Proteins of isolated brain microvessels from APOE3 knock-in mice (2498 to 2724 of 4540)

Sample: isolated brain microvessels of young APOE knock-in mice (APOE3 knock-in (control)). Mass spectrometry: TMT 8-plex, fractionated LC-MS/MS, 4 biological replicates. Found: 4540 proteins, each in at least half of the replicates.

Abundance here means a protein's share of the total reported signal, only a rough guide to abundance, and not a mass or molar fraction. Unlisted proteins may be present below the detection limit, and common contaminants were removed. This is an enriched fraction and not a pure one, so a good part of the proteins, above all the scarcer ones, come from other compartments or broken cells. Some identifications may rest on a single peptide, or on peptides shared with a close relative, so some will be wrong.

| rank | gene | abundance (ppm) | annotated in |
| --- | --- | --- | --- |
| 2498 | Mcl1 | 88 | membrane and cytoplasm |
| 2499 | Tax1bp1 | 88 | cytoplasm and mitochondrion |
| 2500 | Atp6ap1 | 88 | endoplasmic reticulum and cytoplasmic vesicle |
| 2501 | Nipsnap1 | 88 | mitochondrion |
| 2502 | Gemin5 | 88 |  |
| 2503 | Pi4k2a | 88 | Golgi and membrane raft |
| 2504 | Tmed10 | 87 | endoplasmic reticulum and Golgi |
| 2505 | Lrrc57 | 87 | membrane |
| 2506 | Gp1bb | 87 | membrane |
| 2507 | Nudt21 | 87 | nucleus and cytoplasm |
| 2508 | Magi1 | 87 | cytoplasm and cell membrane |
| 2509 | Snrpb2 | 87 | nucleus |
| 2510 | Mrpl45 | 87 | mitochondrion |
| 2511 | Vps26a | 87 | cytoplasm and endosome membrane |
| 2512 | Rap1b | 87 | cell membrane and cytoplasm |
| 2513 | Cstb | 87 | cytoplasm |
| 2514 | Acsl5 | 87 | mitochondrion and endoplasmic reticulum |
| 2515 | Taok2 | 87 | cytoplasmic vesicle membrane and cytoplasm |
| 2516 | Denr | 87 | cytoplasm |
| 2517 | Mocs1 | 87 |  |
| 2518 | Ints5 | 87 | nucleus and cytoplasm |
| 2519 | Slc35a3 | 87 | Golgi |
| 2520 | Uvrag | 87 | late endosome and lysosome |
| 2521 | Mafg | 87 | nucleus |
| 2522 | Cdk11b | 87 |  |
| 2523 | Exosc10 | 87 | cytoplasm and nucleus |
| 2524 | Mat2b | 87 |  |
| 2525 | Slco1c1 | 86 | cell membrane |
| 2526 | Dguok | 86 | mitochondrion and cytoplasm |
| 2527 | Ndufa13 | 86 | mitochondrion and nucleus |
| 2528 | Dennd2b | 86 | cytoplasm and cell cortex |
| 2529 | Clcc1 | 86 | endoplasmic reticulum |
| 2530 | Usp4 | 86 | cytoplasm and nucleus |
| 2531 | Nup85 | 86 | nucleus and nuclear pore complex |
| 2532 | Pspc1 | 86 | nucleus and nucleolus |
| 2533 | Apex1 | 86 | nucleus and nucleolus |
| 2534 | Pln | 86 | endoplasmic reticulum and sarcoplasmic reticulum membrane |
| 2535 | Enpp1 | 86 | cell membrane and basolateral cell membrane |
| 2536 | Fnbp4 | 86 |  |
| 2537 | Abi2 | 86 | cell projection and lamellipodium |
| 2538 | Prkrip1 | 86 | nucleus and nucleolus |
| 2539 | Dock10 | 86 | nucleus and cytoplasm |
| 2540 | Lars2 | 86 | mitochondrion |
| 2541 | Lsm4 | 86 | nucleus |
| 2542 | Rbm12 | 86 | nucleus |
| 2543 | Sfswap | 86 | nucleus |
| 2544 | Lsm14a | 86 | cytoplasm and p-body |
| 2545 | Pcif1 | 86 | nucleus |
| 2546 | Nexn | 86 | cytoplasm and cytoskeleton |
| 2547 | Pcmtd1 | 86 | cytoplasm and membrane |
| 2548 | Rer1 | 86 | Golgi |
| 2549 | Vcpip1 | 85 | nucleus and cytoplasm |
| 2550 | Ndufa5 | 85 | mitochondrion |
| 2551 | Hlcs | 85 | cytoplasm and mitochondrion |
| 2552 | Tppp | 85 | Golgi and cytoplasm |
| 2553 | Map1s | 85 | nucleus and cytoplasm |
| 2554 | Abat | 85 | mitochondrion |
| 2555 | Ergic1 | 85 | endoplasmic reticulum and Golgi |
| 2556 | Bcl2l14 | 85 | cytoplasm |
| 2557 | Npdc1 | 85 |  |
| 2558 | Extl3 | 85 | endoplasmic reticulum and Golgi |
| 2559 | Tomm40 | 85 | mitochondrion |
| 2560 | Psmd5 | 85 |  |
| 2561 | Ina | 85 |  |
| 2562 | Pea15 | 85 | cytoplasm |
| 2563 | Selenbp2 | 85 | nucleus and cytoplasm |
| 2564 | Mcur1 | 85 | mitochondrion |
| 2565 | Lmf2 | 85 | endoplasmic reticulum |
| 2566 | Akr7a2 | 84 | mitochondrion and Golgi |
| 2567 | Atp5if1 | 84 | mitochondrion |
| 2568 | Ist1 | 84 | cytoplasmic vesicle and cytoplasm |
| 2569 | Tacc1 | 84 | cytoplasm and nucleus |
| 2570 | Ythdc2 | 84 | cytoplasm and perinuclear region |
| 2571 | Prps2 | 84 |  |
| 2572 | Ces1c | 84 | endoplasmic reticulum |
| 2573 | Ap3d1 | 84 | cytoplasm and Golgi |
| 2574 | Mrpl22 | 84 | mitochondrion |
| 2575 | Pdcd6 | 84 | endoplasmic reticulum and cytoplasmic vesicle |
| 2576 | Lrch3 | 84 | cytoplasm |
| 2577 | Orai1 | 84 | cell membrane and basolateral cell membrane |
| 2578 | Shmt2 | 84 | mitochondrion and cytoplasm |
| 2579 | Pwp2 | 84 | nucleus and nucleolus |
| 2580 | Map4k2 | 84 | cytoplasm and basolateral cell membrane |
| 2581 | Ewsr1 | 84 | nucleus and cytoplasm |
| 2582 | Ubxn4 | 83 | endoplasmic reticulum and nucleus |
| 2583 | Commd7 | 83 | cytoplasmic vesicle |
| 2584 | Abcd4 | 83 | endoplasmic reticulum and lysosome |
| 2585 | Riox2 | 83 | nucleus and nucleolus |
| 2586 | Edc3 | 83 | cytoplasm and p-body |
| 2587 | Pisd | 83 | mitochondrion and cytoplasm |
| 2588 | Ppard | 83 | nucleus |
| 2589 | Plrg1 | 83 | nucleus |
| 2590 | Ctnna2 | 83 | cell membrane and cytoplasm |
| 2591 | Skic3 | 83 | cytoplasm and nucleus |
| 2592 | Plin4 | 83 | cell membrane and cytoplasm |
| 2593 | Slc25a1 | 83 | mitochondrion |
| 2594 | Stat5b | 83 | cytoplasm and nucleus |
| 2595 | Ugp2 | 83 | cytoplasm |
| 2596 | Bola3 | 83 |  |
| 2597 | Dgkg | 83 | membrane and cytoplasm |
| 2598 | Cdk9 | 83 | nucleus and cytoplasm |
| 2599 | Tbcd | 83 | cell junction and tight junction |
| 2600 | Sgcd | 83 | cell membrane and sarcolemma |
| 2601 | Gigyf1 | 83 |  |
| 2602 | Pdxk | 83 | cytoplasm and cytosol |
| 2603 | Mccc2 | 82 | mitochondrion |
| 2604 | Plcg2 | 82 | membrane raft |
| 2605 | Pgm5 | 82 | cell junction and adherens junction |
| 2606 | Dhx36 | 82 | nucleus and cytoplasm |
| 2607 | Anp32a | 82 | nucleus and cytoplasm |
| 2608 | Usp6nl | 82 | Golgi and cytoplasmic vesicle |
| 2609 | Slc1a4 | 82 | membrane and melanosome |
| 2610 | Vps8 | 82 |  |
| 2611 | Wrnip1 | 82 | nucleus and cytoplasm |
| 2612 | Brd3 | 82 | nucleus and chromosome |
| 2613 | Sdc3 | 82 | cell membrane |
| 2614 | Nbas | 82 |  |
| 2615 | P2rx7 | 82 | cell membrane |
| 2616 | Mrpl41 | 82 | mitochondrion |
| 2617 | Wars1 | 82 | cytoplasm |
| 2618 | Phip | 82 | nucleus |
| 2619 | Fgg | 82 | secreted |
| 2620 | Dhodh | 82 | mitochondrion |
| 2621 | Cog2 | 82 | Golgi |
| 2622 | Ipo5 | 82 | cytoplasm and nucleus |
| 2623 | Endog | 82 | mitochondrion |
| 2624 | Slc25a10 | 82 | mitochondrion |
| 2625 | Rnf40 | 82 | nucleus |
| 2626 | Cog7 | 82 | Golgi |
| 2627 | Abca7 | 82 | cell membrane and Golgi |
| 2628 | Tmem214 | 82 | endoplasmic reticulum |
| 2629 | Ppox | 82 | mitochondrion |
| 2630 | Ing1 | 82 | nucleus |
| 2631 | Rab4a | 82 | membrane and cytoplasm |
| 2632 | Phf21a | 82 | nucleus |
| 2633 | Hapln1 | 81 | secreted and extracellular space |
| 2634 | Rpap3 | 81 |  |
| 2635 | Ubxn6 | 81 | cytoplasm and cytosol |
| 2636 | Nisch | 81 | cell membrane and cytoplasm |
| 2637 | Pom121 | 81 | nucleus and nuclear pore complex |
| 2638 | Tbc1d1 | 81 | nucleus |
| 2639 | Tubb3 | 81 | cytoplasm and cytoskeleton |
| 2640 | Ipo7 | 81 | cytoplasm and nucleus |
| 2641 | Mrrf | 81 | mitochondrion |
| 2642 | Armc1 | 81 | cytoplasm and mitochondrion |
| 2643 | Tm9sf3 | 81 | membrane |
| 2644 | Pgls | 81 |  |
| 2645 | Kcnj10 | 81 | membrane and basolateral cell membrane |
| 2646 | Snrpb | 80 | cytoplasm and cytosol |
| 2647 | Thumpd1 | 80 |  |
| 2648 | Hm13 | 80 | endoplasmic reticulum and membrane |
| 2649 | Lars1 | 80 | cytoplasm |
| 2650 | Inppl1 | 80 | cytoplasm and cytosol |
| 2651 | Nampt | 80 | nucleus and cytoplasm |
| 2652 | Chd8 | 80 | nucleus |
| 2653 | Man2c1 | 80 | cytoplasm |
| 2654 | Nbeal1 | 80 |  |
| 2655 | Wtip | 80 | cell junction and focal adhesion |
| 2656 | Pfn2 | 80 | cytoplasm and cytoskeleton |
| 2657 | Foxk1 | 80 | nucleus and cytoplasm |
| 2658 | Snap23 | 80 | cell membrane and synapse |
| 2659 | Znf207 | 80 | nucleus and chromosome |
| 2660 | Lamp2 | 80 | lysosome and endosome membrane |
| 2661 | Timm10 | 80 | mitochondrion |
| 2662 | Crk | 80 | cytoplasm and cell membrane |
| 2663 | Csnk1d | 80 | cytoplasm and nucleus |
| 2664 | Bcan | 80 | secreted and extracellular space |
| 2665 | Srsf9 | 79 | nucleus |
| 2666 | Phf5a | 79 | nucleus |
| 2667 | Copz1 | 79 | cytoplasm and Golgi |
| 2668 | Pcyt1a | 79 | cytoplasm and cytosol |
| 2669 | Pgap1 | 79 | endoplasmic reticulum |
| 2670 | Srek1ip1 | 79 |  |
| 2671 | Itpkb | 79 |  |
| 2672 | Pdcd5 | 79 |  |
| 2673 | Gng12 | 79 | cell membrane |
| 2674 | Lrig1 | 79 | cell membrane |
| 2675 | Cc2d1b | 79 | nucleus |
| 2676 | Safb2 | 79 | cytoplasm and nucleus |
| 2677 | Tmem88 | 79 | cell membrane |
| 2678 | Arl6ip4 | 79 | nucleus and nucleolus |
| 2679 | Ndufaf4 | 79 | mitochondrion and membrane |
| 2680 | Entpd2 | 79 | cell membrane |
| 2681 | Gpc4 | 78 | cell membrane and secreted |
| 2682 | Exosc3 | 78 | cytoplasm and nucleus |
| 2683 | Snap25 | 78 | cytoplasm and perinuclear region |
| 2684 | H2-K1 | 78 | membrane |
| 2685 | Engase | 78 | cytoplasm and cytosol |
| 2686 | Wfs1 | 78 | endoplasmic reticulum and cytoplasmic vesicle |
| 2687 | Usp24 | 78 |  |
| 2688 | Ptk2b | 78 | cytoplasm and perinuclear region |
| 2689 | Piezo1 | 78 | endoplasmic reticulum and cell membrane |
| 2690 | Nup35 | 78 | nucleus and nuclear pore complex |
| 2691 | Ndufaf7 | 78 | mitochondrion |
| 2692 | Atg16l1 | 78 | cytoplasm and preautophagosomal structure membrane |
| 2693 | Fam234a | 78 | membrane |
| 2694 | Rcor1 | 78 | nucleus |
| 2695 | Scaf11 | 78 |  |
| 2696 | Dnttip1 | 78 | nucleus |
| 2697 | Vrk1 | 77 | nucleus and cytoplasm |
| 2698 | Naxd | 77 | mitochondrion |
| 2699 | Prkd2 | 77 | cytoplasm and cell membrane |
| 2700 | Orc2 | 77 | nucleus |
| 2701 | Mcts1 | 77 | cytoplasm |
| 2702 | Krt8 | 77 | cytoplasm and nucleus |
| 2703 | Agl | 77 |  |
| 2704 | Smg7 | 77 | cytoplasm and nucleus |
| 2705 | Gpalpp1 | 77 |  |
| 2706 | Cib1 | 77 | membrane and cell membrane |
| 2707 | Lrrfip1 | 77 | nucleus and cytoplasm |
| 2708 | Rab13 | 77 | cell membrane and cytoplasmic vesicle membrane |
| 2709 | Vti1b | 77 |  |
| 2710 | Mrps10 | 77 |  |
| 2711 | Tmbim6 | 77 |  |
| 2712 | Ctif | 77 | cytoplasm and perinuclear region |
| 2713 | Sgpp1 | 77 | endoplasmic reticulum and cell membrane |
| 2714 | Csnk2b | 77 | nucleus |
| 2715 | Enpp3 | 77 | cell membrane and apical cell membrane |
| 2716 | Hacd3 | 77 | endoplasmic reticulum |
| 2717 | Mgat1 | 77 | Golgi and cytoplasm |
| 2718 | Ptpn9 | 76 | cytoplasm |
| 2719 | Fcgr2b | 76 |  |
| 2720 | Iigp1 | 76 | cytoplasm and nucleus |
| 2721 | Flnc | 76 | cytoplasm and membrane |
| 2722 | Kras | 76 | cell membrane and endomembrane system |
| 2723 | Taf9b | 76 | nucleus |
| 2724 | Camk2g | 76 | sarcoplasmic reticulum membrane |